## Homo sapiens Pre-mRNA-splicing factor SPF27 (BCAS2) (entries 1 to 247 of 743)

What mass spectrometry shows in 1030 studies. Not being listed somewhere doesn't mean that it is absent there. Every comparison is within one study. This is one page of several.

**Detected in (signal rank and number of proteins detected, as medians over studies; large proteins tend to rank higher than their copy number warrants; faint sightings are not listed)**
iPSC-derived midbrain progenitor cells — #440 of 6700 (1 study)
HEK293T cells (Homo sapiens with Severe acute respiratory syndrome coronavirus 2) — #480 of 5200 (1 study)
EBC-1 cells — #510 of 5000 (2 studies, 400 to 610)
NBL-S cells — #480 of 3900 (1 study)
NLF cells — #480 of 3600 (1 study)
HMC3 cells — #830 of 8100 (2 studies, 790 to 880)
hESC-derived organoids — #800 of 7200 (1 study)
telencephalic organoids — #750 of 5900 (1 study)
KYSE-270 cells — #1000 of 8300 (1 study)
T-ALL cells — #760 of 4800 (2 studies, 180 to 1300)
neurons — #840 of 5800 (1 study)
LP-1 cells — #1000 of 8100 (1 study)
double-positive cells — #870 of 5800 (1 study)
HEK293T cells (Homo sapiens with Human immunodeficiency virus 2) — #330 of 820 (1 study)
T-REx-293 cells — #990 of 7100 (2 studies, 750 to 1200)
B-ALL cells — #520 of 1800 (1 study)
1321N1 cells — #1300 of 11000 (1 study)
SQ20B cells — #700 of 3200 (1 study)
KM12 cells — #1000 of 6700 (1 study)
Flp-In 293 cells — #1100 of 7700 (1 study)
MCF7 and T47D cells — #1100 of 7400 (1 study)
prostate cancer cells — #1100 of 7100 (3 studies, 700 to 1300)
D283 Med cells — #1300 of 9600 (1 study)
BeWo b30 cells — #820 of 4000 (1 study)
SU.86.86 cells — #1200 of 7900 (1 study)
SEM cells — #1200 of 8100 (1 study)
VCaP cells — #1100 of 6300 (2 studies, 820 to 1300)
QBI-293 cells — #1100 of 7000 (1 study)
neural progenitor cells — #1100 of 6500 (4 studies, 990 to 1600)
cancer cell lines — #1100 of 6900 (2 studies, 990 to 1300)
LM3 cells — #1000 of 5300 (1 study)
HEK293T cells (Homo sapiens with Human immunodeficiency virus 1) — #390 of 800 (1 study)
mammary xenograft tumor (Homo sapiens with Mus musculus) — #1200 of 8100 (1 study)
HUVEC-CS cells — #1100 of 5900 (1 study)
KMS-34 cells — #960 of 4700 (1 study)
A431/CCKBR cells — #850 of 3500 (1 study)
iPSC-derived neuronal cells — #1300 of 7600 (1 study)
Hep3B2.1-7 cells — #1200 of 6600 (1 study)
1411H cells — #680 of 2100 (1 study)
JeKo-1 cells — #1100 of 5500 (1 study)
CD34+ bone marrow cells — #980 of 4100 (1 study)
SW620 cells — #1200 of 6500 (5 studies, 900 to 3000)
HCC1937 cells — #980 of 4100 (1 study)
CD4+ T cells — #1300 of 7700 (3 studies, 910 to 3200)
teratoma — #900 of 3400 (1 study)
PeTa cells — #940 of 3700 (1 study)
stem cell-derived islets — #1100 of 4700 (1 study)
MOLT-4 cells — #1200 of 5600 (2 studies, 810 to 1500)
NT2 cells — #1200 of 6100 (2 studies, 700 to 1800)
ERα-CALUX cells — #1100 of 4700 (1 study)
colon organoids — #1400 of 7500 (1 study)
embryonic stem cells — #1300 of 7100 (6 studies, 1200 to 2200)
ChiPS4 cells — #980 of 3900 (1 study)
NB1 cells — #1500 of 8300 (2 studies, 1300 to 1700)
peripheral blood leukemia cells — #1200 of 5600 (3 studies, 1100 to 1300)
NB4 cells — #1100 of 4900 (2 studies, 750 to 1500)
peripheral blood AML blasts — #1200 of 5500 (1 study)
TIG-3 cells — #1300 of 6700 (1 study)
U1 cells (Homo sapiens with Human immunodeficiency virus 1) — #1300 of 6400 (1 study)
SK-N-BE(2)-C cells — #1100 of 4700 (1 study)
induced regulatory T cells — #960 of 3500 (1 study)
HL-60 cells — #1200 of 5500 (4 studies, 620 to 1700)
activated CD4+ T cells — #960 of 3400 (1 study)
OPM-2 cells — #1500 of 8100 (1 study)
embryoid bodies — #1400 of 7200 (1 study)
soleus muscle — #1200 of 5800 (1 study)
WPMY-1 cells — #920 of 3100 (1 study)
WaGa cells (Homo sapiens with Merkel cell polyomavirus) — #1100 of 4200 (1 study)
mobilized peripheral blood CD34+ cells — #1500 of 8300 (1 study)
NCI-H23 cells — #1200 of 5400 (2 studies, 1100 to 1400)
Jurkat cells — #1300 of 5900 (18 studies, middle half 1000 to 1700)
iPSC-derived cardiomyocytes — #1300 of 6200 (5 studies, 1100 to 3200)
NCI-H1650 cells — #970 of 3300 (1 study)
OVCAR-8 cells — #1300 of 6000 (3 studies, 1100 to 1500)
LS180 cells — #1800 of 11000 (1 study)
HK-2 cells — #1100 of 4600 (2 studies, 880 to 1400)
gastric cancer cell lines — #1500 of 7500 (1 study)
SNU-C5 cells (Homo sapiens with Escherichia coli) — #1600 of 9100 (1 study)
BT-20 cells — #1300 of 6000 (2 studies, 1200 to 1500)
breast cell lines — #830 of 2300 (1 study)
SK-N-SH cells — #990 of 3300 (1 study)
SNU-C5 cells — #1500 of 8000 (1 study)
HEK293T cells — #1300 of 5300 (45 studies, middle half 960 to 1600)
MD55A3 cells — #1500 of 7700 (1 study)
Expi293F cells — #1000 of 3400 (1 study)
peripheral blood leukocytes — #1100 of 4100 (1 study)
iPSC-derived cardiac cells — #1400 of 6800 (1 study)
A375R cells — #1300 of 5600 (1 study)
NALM-6 cells — #1600 of 8100 (1 study)
cultured breast cell line — #1400 of 6900 (1 study)
endometrium — #1100 of 4000 (1 study)
luminal progenitor cells — #1300 of 5800 (1 study)
HGEK-16 gingival keratinocytes (Homo sapiens with Aggregatibacter actinomycetemcomitans) — #1000 of 3300 (1 study)
UT-7 cells — #1300 of 5900 (1 study)
SNU-423 cells — #1400 of 6600 (1 study)
Huh-7 Lunet cells — #920 of 2700 (1 study)
HGEK-16 gingival keratinocytes (Homo sapiens with Aggregatibacter aphrophilus) — #1000 of 3300 (1 study)
SF188 cells — #930 of 2800 (1 study)
HEL92.1.7 cells — #1400 of 5800 (1 study)
HGEK-16 gingival keratinocytes — #990 of 3100 (1 study)
CHME3 cells — #1100 of 3800 (1 study)
HGEK-16 gingival keratinocytes (Homo sapiens with Aggregatibacter aphrophilus with Aggregatibacter actinomycetemcomitans) — #1000 of 3300 (1 study)
Kasumi-1 cells — #1300 of 5200 (2 studies, 900 to 1700)
naive pluripotent stem cells — #1200 of 4300 (1 study)
A1847 cells — #1200 of 4400 (1 study)
HSMM-C3 cells — #1200 of 4100 (1 study)
leukemic stem/progenitor cells — #1600 of 7800 (1 study)
Ramos cells — #1500 of 6600 (3 studies, 430 to 1600)
HEK293 cells — #1400 of 6000 (44 studies, middle half 1100 to 1900)
iPSC-derived neural cells — #1700 of 8300 (1 study)
SET-2 cells — #1400 of 5900 (1 study)
Huh7 cells (Homo sapiens with Dengue virus) — #800 of 1800 (1 study)
MEL202 R625G-DEG cells — #1700 of 7900 (1 study)
EA.hy926 cells — #1700 of 7900 (2 studies, 1600 to 1800)
H1975 cells — #1000 of 3000 (1 study)
293T cells — #1400 of 5400 (2 studies, 1000 to 1700)
glioblastoma primary cells — #1100 of 3200 (1 study)
H4 cells — #1400 of 5100 (1 study)
MKL-1 cells (Homo sapiens with Merkel cell polyomavirus) — #1200 of 3900 (1 study)
SeAx cells — #1100 of 3500 (1 study)
HD-MB03 cells — #1300 of 4300 (2 studies, 640 to 1900)
SK-N-SH cells (Homo sapiens with Japanese encephalitis virus) — #1100 of 3200 (1 study)
Panc 10.05 cells — #1400 of 5500 (1 study)
KARPAS-45 cells — #1100 of 3400 (1 study)
MOLM-13 cells — #1500 of 5800 (3 studies, 860 to 1800)
induced pluripotent stem cells — #1700 of 7200 (17 studies, middle half 1400 to 2100)
iPSC-derived dopaminergic neurons — #1800 of 8800 (1 study)
TEX cells — #1600 of 6800 (1 study)
OCI-AML2 cells — #1400 of 5200 (2 studies, 1100 to 1800)
RH36 cells — #1300 of 4300 (1 study)
SK-N-SH cells (Homo sapiens with West Nile virus) — #1100 of 3200 (1 study)
OV231 cells — #1700 of 7200 (1 study)
fibroblasts (Homo sapiens with Human betaherpesvirus 5) — #1600 of 6900 (1 study)
SK-N-BE(2) cells (Homo sapiens with Human alphaherpesvirus 3) — #1500 of 5600 (1 study)
RD cells — #1700 of 7700 (2 studies, 1400 to 2100)
OCI cells — #1100 of 2900 (1 study)
OCI-Ly1 cells — #1800 of 7900 (1 study)
HSB-2 cells — #1200 of 3300 (1 study)
lentoid bodies — #1900 of 8700 (1 study)
MCF-7 cells — #1300 of 4400 (34 studies, middle half 1000 to 1800)
mesangial cells — #1700 of 6800 (1 study)
memory T cells — #1500 of 5500 (1 study)
neural stem cells — #1800 of 8400 (2 studies, 1400 to 2300)
COR-L24 cells — #1900 of 8500 (1 study)
SUM159PT cells — #1500 of 5600 (5 studies, 1200 to 2800)
SW1990 cells — #1700 of 7000 (1 study)
lymphoma cell lines — #2000 of 9100 (1 study)
Huh7 xenograft tumor (Homo sapiens with Mus musculus) — #1400 of 4400 (1 study)
MDA-MB-415 cells — #1300 of 4000 (1 study)
naive T cells — #1500 of 5400 (1 study)
LN-18 cells — #980 of 2300 (1 study)
Huh7 cells — #1700 of 7000 (12 studies, middle half 1200 to 2300)
SK-MEL-239 cells — #1400 of 4700 (1 study)
THP-1 cells (Homo sapiens with Semliki Forest virus) — #1500 of 4900 (1 study)
OVCAR-3 cells — #1800 of 7300 (3 studies, 1100 to 2400)
293T cells (Homo sapiens with Severe acute respiratory syndrome coronavirus 2) — #1800 of 7600 (1 study)
H1299 cells — #1800 of 7300 (3 studies, 1500 to 4800)
KG-1 cells — #1600 of 6000 (1 study)
U2OS cells — #1500 of 5200 (18 studies, middle half 1300 to 1900)
melanoma tumor — #1100 of 2700 (1 study)
neural stem cell spheroids — #1100 of 2600 (1 study)
SaOS-2 cells — #1500 of 5400 (2 studies, 920 to 2200)
CD3+ T cells — #1200 of 3100 (1 study)
EOL-1 cells — #1600 of 5900 (1 study)
PLB-985 cells — #1600 of 5900 (1 study)
PL-21 cells — #1600 of 5700 (1 study)
N/TERT-1 keratinocytes — #1800 of 6900 (1 study)
Huh7 cells (Homo sapiens with Zika virus) — #910 of 1800 (1 study)
MOLT-16 cells — #1200 of 3400 (1 study)
KG-1a cells — #1700 of 6000 (1 study)
LM2 cells — #1800 of 7400 (1 study)
LUHMES cells — #1500 of 4700 (2 studies, 690 to 2300)
low-grade serous ovarian carcinoma cell lines — #1600 of 5500 (1 study)
NCI-H660 cells — #2100 of 9500 (1 study)
PEO1 cells — #1700 of 6300 (1 study)
cerebral organoids — #1600 of 5700 (8 studies, middle half 1400 to 1900)
cancer-associated fibroblasts — #1700 of 6400 (1 study)
CuFi-5 cells — #1300 of 3700 (1 study)
HPAC cells — #1700 of 6100 (1 study)
conventional CD4+ T cells — #1200 of 3000 (1 study)
stem cell-derived cerebral organoids — #1600 of 5600 (1 study)
U937 cells — #1600 of 5400 (6 studies, 940 to 1900)
colon cancer cells — #1700 of 6100 (1 study)
Huh7 cells (Homo sapiens with Severe acute respiratory syndrome coronavirus 2) — #1700 of 5900 (2 studies, 1400 to 2000)
thymus — #1200 of 3100 (1 study)
T24 cells — #1400 of 4400 (4 studies, 240 to 2200)
AML cells — #1700 of 5800 (4 studies, 1100 to 2000)
TT cells — #2000 of 8100 (1 study)
P12-ICHIKAWA cells — #1300 of 3300 (1 study)
colorectal cancer organoids — #1700 of 6200 (3 studies, 1700 to 1900)
iPSC-derived podocytes — #1300 of 3400 (1 study)
1BR3-hTERT cells — #1900 of 7400 (1 study)
A549-ACE2 cells (Homo sapiens with Severe acute respiratory syndrome coronavirus 2) — #1600 of 5400 (2 studies, 1200 to 2100)
MM.1S cells — #1700 of 5600 (8 studies, middle half 1400 to 1900)
HEK293 Flp-In cells — #2000 of 8400 (1 study)
A375 cells — #1700 of 6000 (13 studies, middle half 1500 to 2000)
acute myeloid leukemia cells — #1500 of 4300 (1 study)
iPSC-derived myoblasts — #1700 of 5700 (1 study)
BT40 cells — #1500 of 4600 (1 study)
regulatory T cells — #1200 of 3100 (1 study)
H9 embryonic stem cells — #1500 of 4600 (1 study)
SKOV3-IP1 cells — #1800 of 6300 (1 study)
SW480 cells — #1800 of 6700 (8 studies, middle half 1500 to 2400)
HT-29 cells — #1900 of 7500 (5 studies, 1300 to 2300)
SK-MEL-28 cells — #2300 of 11000 (1 study)
AMO-1 cells — #1400 of 3900 (2 studies, 1100 to 1800)
HAP1 cells — #1900 of 7000 (12 studies, middle half 1500 to 2400)
RPMI-8226 cells — #1800 of 6200 (2 studies, 930 to 2600)
fibroblasts (Homo sapiens with human cytomegalovirus) — #1800 of 6600 (1 study)
A431 cells — #1800 of 6200 (4 studies, 1000 to 2400)
A549 cells (Homo sapiens with Influenza B virus) — #1700 of 5300 (1 study)
CCRF-CEM cells — #1400 of 3600 (1 study)
WM239A cells — #1900 of 7200 (1 study)
GAMG cells — #1900 of 7000 (2 studies)
H441 cells — #2000 of 7600 (3 studies, 1300 to 3000)
MUTZ-3 cells — #1500 of 4200 (1 study)
MDA-MB-231 cells — #1600 of 4700 (33 studies, middle half 1200 to 2100)
OMM2.5 cells — #1300 of 3400 (1 study)
2102Ep cells — #1300 of 3200 (1 study)
143B cells — #1600 of 4500 (1 study)
PNT1A cells — #1700 of 5300 (1 study)
NT2-D1 cells — #1600 of 4800 (1 study)
frontal lobe — #1300 of 3000 (1 study)
LOUCY cells — #1400 of 3600 (1 study)
Merkel cell carcinoma xenograft tumor (Homo sapiens with Mus musculus) — #2400 of 11000 (1 study)
ACH-3P cells — #1200 of 2600 (1 study)
ovarian clear cell carcinoma cells — #1800 of 6100 (1 study)
U251 cells — #1700 of 5400 (3 studies, 1700 to 2100)
ALL-SIL cells — #1400 of 3300 (1 study)
MO3.13 cells — #1200 of 2400 (2 studies, 1100 to 1200)
glioblastoma cells — #2000 of 6800 (4 studies, 1800 to 2700)
A549-ACE2 cells — #1700 of 5400 (2 studies, 1200 to 2300)
medulloblastoma — #2100 of 7700 (2 studies, 1900 to 2300)
pancreas — #1900 of 6300 (2 studies, 1400 to 2400)
A549 cells (Homo sapiens with Influenza A virus) — #2000 of 7100 (4 studies, 1800 to 3400)
CD34+ hematopoietic stem/progenitor cells — #2000 of 7000 (1 study)
H460 cells — #1700 of 4800 (2 studies, 1100 to 2200)
HFFF-TERT fibroblasts (Homo sapiens with human cytomegalovirus) — #1800 of 5800 (1 study)
OE33 cells — #1600 of 4600 (2 studies, 760 to 2500)
MDA-MB-468 cells — #1800 of 5600 (5 studies, 1500 to 2400)
HPNE cells — #1700 of 4900 (1 study)
PC-3 cells — #1900 of 6400 (9 studies, middle half 1800 to 2000)
lung adenocarcinoma cells — #2000 of 7100 (2 studies, 400 to 3600)
IMR-32 cells — #1400 of 3200 (1 study)
Hs 578T cells — #1800 of 5600 (2 studies, 1700 to 2000)
K562 cells — #1800 of 5800 (23 studies, middle half 1600 to 2300)
A549 cells (Homo sapiens with Human adenovirus C serotype 5) — #1800 of 5600 (1 study)